Title: Equus caballus UBE2V1 Ubiquitin-conjugating enzyme E2 variant 1

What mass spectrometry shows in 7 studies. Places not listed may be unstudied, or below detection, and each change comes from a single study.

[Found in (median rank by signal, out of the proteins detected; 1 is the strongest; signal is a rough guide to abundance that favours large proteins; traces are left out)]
• endometrium: rank 210 of 2000 (1 study)
• superficial digital flexor tendon: rank 600 of 4600 (1 study)
• deep digital flexor tendon: rank 550 of 3900 (1 study)
• common digital extensor tendon: rank 590 of 3800 (1 study)
• articular cartilage: rank 560 of 3000 (1 study)
• right ventricle: rank 740 of 4600 (1 study)
• right atrium: rank 960 of 3900 (2 studies, 690 to 1200)
• left ventricle: rank 1000 of 3600 (2 studies, 650 to 1400)
• left atrium: rank 1300 of 3100 (3 studies, 780 to 1400)
• myofibroblasts: rank 1400 of 3200 (1 study)